**Arabidopsis thaliana At1g48750 Bifunctional inhibitor/lipid-transfer protein/seed storage 2S albumin superfamily protein [Q94AQ3]**

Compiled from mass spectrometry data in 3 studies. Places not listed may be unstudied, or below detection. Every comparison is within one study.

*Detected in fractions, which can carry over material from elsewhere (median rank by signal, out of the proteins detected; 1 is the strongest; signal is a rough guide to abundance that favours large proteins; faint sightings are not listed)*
rosette, apoplast: #110 of 820 (1 study)
seed, polysomes: #410 of 6400 (1 study)
leaf apoplast, apoplastic fluid: #360 of 1800 (1 study)
leaf apoplast, apoplastic fluid (Arabidopsis thaliana with Albugo laibachii): #480 of 2000 (1 study)
leaf apoplast, apoplastic fluid (Arabidopsis thaliana with Albugo candida): #530 of 2000 (1 study)
seed, monosomes: #1100 of 5900 (1 study)

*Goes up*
Cvi-0 vs Col-0, imbibed seeds, monosomal fraction [seeds of Arabidopsis thaliana accession Cvi-0 vs seeds of Arabidopsis thaliana accession Col-0]: quantified only in Cvi IM mono (n=3)
Cvi-0 vs Col-0, imbibed seeds, polysomal fraction [seeds of Arabidopsis thaliana accession Cvi-0 vs seeds of Arabidopsis thaliana accession Col-0]: 7.4x (n=3)

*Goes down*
imbibed (48 h) vs after-ripened seeds, monosomal fraction [seeds of Arabidopsis thaliana accession Col-0]: quantified only in Col AR mono (n=3)
imbibed (48 h) vs after-ripened seeds, monosomal fraction [seeds of Arabidopsis thaliana accession Cvi-0]: 2.4x (n=3)